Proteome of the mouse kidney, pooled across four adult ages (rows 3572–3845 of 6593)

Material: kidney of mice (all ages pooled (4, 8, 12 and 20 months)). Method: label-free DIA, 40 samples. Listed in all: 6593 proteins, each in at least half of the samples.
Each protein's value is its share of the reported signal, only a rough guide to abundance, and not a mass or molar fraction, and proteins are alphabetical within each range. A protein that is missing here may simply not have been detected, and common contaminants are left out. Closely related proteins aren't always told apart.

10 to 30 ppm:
2310061I04Rik [B8JJ66]; Aamp [J3QN89]; Abcf2 [Q99LE6]; Abcf3 [Q8K268]; Acap2 [Q6ZQK5]; Acp5 [Q05117]; Acta1 [P68134]; Ado [Q6PDY2]; Ahnak2 [A0A7N9VR94]; Aifm2 [Q8BUE4].
Aip [O08915]; Akap11 [E9Q777]; Akap13 [E9Q394]; Alas1 [Q8VC19]; Alg11 [Q3TZM9]; Apoc1 [P34928]; Arfgap1 [Q9EPJ9]; Arfip2 [Q8K221]; Arhgap27 [A2AB59]; Arhgap5 [P97393].
Ate1 [Q9Z2A5]; Avl9 [Q80U56]; Bacc1 [Q9DCT6]; Bcl7b [Q921K9]; Bpgm [P15327]; Bri3bp [Q8BXV2]; C1qtnf3 [Q9ES30]; Cad [B2RQC6]; Capn7 [Q9R1S8]; Casp8 [O89110].
Ccdc124 [Q9D8X2]; Ccdc127 [Q3TC33]; Ccdc25 [Q78PG9]; Cd300lg [Q1ERP8]; Cd34 [Q64314]; Cdc23 [Q8BGZ4]; Cdc42ep1 [Q91W92]; Cdc73 [Q8JZM7]; Cdkn2aip [Q8BI72]; Cgn [P59242].
Chchd1 [Q9CQA6]; Cherp [Q8CGZ0]; Chid1 [Q922Q9]; Ciapin1 [Q8WTY4]; Cideb [O70303]; Cirbp [P60824]; Ckap5 [A2AGT5]; Clcn4 [Q61418]; Cldn7 [Q9Z261]; Cmah [Q61419].
Cnnm2 [Q3TWN3]; Cnpy4 [Q8BQ47]; Coa5 [Q99M07]; Commd1 [Q8K4M5]; Ctbp2 [P56546]; Ctcf [Q61164]; Cul4b [A2A432]; Cyba [Q61462]; Cyp20a1 [Q8BKE6]; Cyp2s1 [Q9DBX6].
D3Ertd751e [Q8BGN2]; Diaph2 [O70566]; Dnajc1 [Q61712]; Dock7 [Q8R1A4]; Dram2 [Q9CR48]; Dst [Q91ZU6]; Ears2 [Q9CXJ1]; Ecm1 [Q61508]; Edc4 [Q3UJB9]; Eif1a [Q60872].
Eif2b1 [Q99LC8]; Elp2 [Q91WG4]; Engase [Q8BX80]; Ensa [P60840]; Fkbp15 [Q6P9Q6]; Fnbp1 [Q80TY0]; Frmpd1 [A2AKB4]; Fut8 [Q9WTS2]; Fyco1 [Q8VDC1]; Gba1 [P17439].
Gbp9 [Q8BTS3]; Git2 [Q9JLQ2]; Glb1l2 [Q3UPY5]; Gna14 [P30677]; Golga4 [Q91VW5]; Golga5 [Q9QYE6]; Golga7 [Q91W53]; Gpaa1 [Q9WTK3]; Gstm7 [Q80W21]; Gtpbp1 [O08582].
Gvin1 [Q80SU7]; Hdgfl2 [Q3UMU9]; Hectd3 [Q3U487]; Hexim1 [Q8R409]; Higd1a [Q9JLR9]; Hip1 [Q8VD75]; Hmox1 [P14901]; Hpn [O35453]; Hspa14 [Q99M31]; Igkv4-61 [A0A075B5M2].
Iglv1 [A0A075B663]; Ipo9 [Q91YE6]; Itch [Q8C863]; Itih2 [Q61703]; Itprid2 [Q922B9]; Jtb [O88824]; Kank2 [Q8BX02]; Kdelr1 [Q99JH8]; Kif12 [Q9D2Z8]; Kif14 [L0N7N1].
Lage3 [Q9CR70]; Larp4 [Q8BWW4]; Lmtk2 [Q3TYD6]; Lratd2 [D3YXJ5]; Lrp1 [Q91ZX7]; Lrrc40 [Q9CRC8]; Lrrc8a [Q80WG5]; Lrrfip1 [Q3UZ39]; Lsm12 [Q9D0R8]; Lxn [P70202].
Man1a1 [P45700]; Man2b2 [O54782]; Mbl1 [P39039]; Mcfd2 [Q8K5B2]; Mgat2 [Q921V5]; Mob2 [Q8VI63]; Mon2 [Q80TL7]; Mov10 [P23249]; Mrc2 [Q64449]; Mrpl48 [Q8JZS9].
Mrpl51 [Q9CPY1]; Mrps33 [Q9D2R8]; Mtg1 [Q8R2R6]; Mtif3 [Q9CZD5]; Mtrf1l [Q8BJU9]; Myo1e [E9Q634]; Naalad2 [Q9CZR2]; Nadsyn1 [Q711T7]; Ncbp1 [Q3UYV9]; Nebl [Q9DC07].
Nelfb [Q8C4Y3]; Nenf [Q9CQ45]; Ngly1 [Q9JI78]; Nolc1 [E9Q5C9]; Nubp2 [Q9R061]; Nudt16 [Q6P3D0]; Nudt16l1 [Q8VHN8]; Nup37 [Q9CWU9]; Obp1a [Q9D3H2]; Ogfr [Q99PG2].
Ormdl2 [Q9CQZ0]; Osgep [Q8BWU5]; Pank4 [Q80YV4]; Pars2 [Q8CFI5]; Pdcl3 [Q8BVF2]; Pde1a [Q61481]; Pde6d [O55057]; Pex16 [Q91XC9]; Pigk [Q9CXY9]; Pkd2 [O35245].
Pkp2 [Q9CQ73]; Plcb1 [Q9Z1B3]; Plcg2 [Q8CIH5]; Plekha5 [E9Q6H8]; Plekhg3 [Q4VAC9]; Plekho2 [Q8K124]; Plrg1 [Q922V4]; Plxdc2 [Q9DC11]; Pnn [O35691]; Ppfibp1 [Q8C8U0].
Ppih [Q9D868]; Ppm1k [Q8BXN7]; Ppp1r1a [Q9ERT9]; Ppp2r2d [Q925E7]; Ppp2r5d [Q7TNL5]; Ppt2 [O35448]; Pptc7 [Q6NVE9]; Prkaa1 [Q5EG47]; Prkce [P16054]; Prpf38a [Q4FK66].
Psmb10 [O35955]; Pspc1 [Q8R326]; Ptcd2 [Q8R3K3]; Ptpmt1 [Q66GT5]; Ptrhd1 [D3Z4S3]; Pus1 [Q9WU56]; Pycr2 [Q922Q4]; Qki [Q9QYS9]; Rab3a [P63011]; Rab3gap2 [Q8BMG7].
Rabgap1l [A6H6A9]; Rap2b [P61226]; Rasip1 [Q3U0S6]; RO60 [O08848]; Scaf4 [Q7TSH6]; Sco2 [Q8VCL2]; Scrib [Q80U72]; Sdf2 [Q9DCT5]; Serpinb8 [O08800]; Sf3b5 [Q923D4].
Sh3glb2 [Q8R3V5]; Sik3 [Q6P4S6]; Slc25a19 [Q9DAM5]; Slc25a24 [Q8BMD8]; Slc25a30 [Q9CR58]; Slc25a32 [Q8BMG8]; Slc46a1 [Q6PEM8]; Slmap [Q3URD3]; Sltm [Q8CH25]; Smarca2 [Q6DIC0].
Smarce1 [O54941]; Snapin [Q9Z266]; Sostdc1 [Q9CQN4]; Spcs1 [Q9D958]; Spen [Q62504]; Sphk2 [Q9JIA7]; Sptlc1 [O35704]; Srp19 [Q9D7A6]; Srr [Q9QZX7]; St6galnac2 [P70277].
Stag1 [Q9D3E6]; Stk25 [Q9Z2W1]; Stk38 [Q91VJ4]; Strbp [Q91WM1]; Stxbp1 [O08599]; Supt16h [Q920B9]; Supt4h1a/Supt4h1b [P63271]; Synj1 [Q8CHC4]; Tamm41 [Q3TUH1]; Tap2 [P36371].
Them6 [Q80ZW2]; Thumpd3 [P97770]; Thyn1 [Q91YJ3]; Tjp3 [Q9QXY1]; Tma7 [Q8K003]; Tmbim6 [Q9D2C7]; Tmem186 [Q9CR76]; Tmem201 [A2A8U2]; Tor1aip2 [Q8BYU6]; Tor1b [Q9ER41].
Tpcn1 [Q9EQJ0]; Tprg1l [Q9DBS2]; Trappc11 [B2RXC1]; Trappc9 [Q3U0M1]; Triobp [Q99KW3]; Trip10 [Q8CJ53]; Trmu [Q9DAT5]; Tsnax [Q9QZE7]; U2surp [Q6NV83]; Ube2h [P62257].
Ube2o [Q6ZPJ3]; Ube2r2 [Q6ZWZ2]; Ube4a [E9Q735]; Ubqln2 [Q9QZM0]; Ugt2b37 [Q8VCN3]; Uqcc2 [Q9CQY6]; Uros [P51163]; Usp4 [P35123]; Usp47 [Q8BY87]; Vamp5 [Q9Z2P8].
Vars2 [Q3U2A8]; Vkorc1l1 [Q6TEK5]; Vps11 [Q91W86]; Vps26c [O35075]; Vps51 [Q3UVL4]; Vti1a [O89116]; Wdfy3 [Q6VNB8]; Xpot [Q9CRT8]; Xrcc6 [P23475]; Xrn2 [Q9DBR1].
Yipf4 [Q8C407]; Zfr [O88532]; Znf330 [Q922H9]; Znf512 [Q69Z99].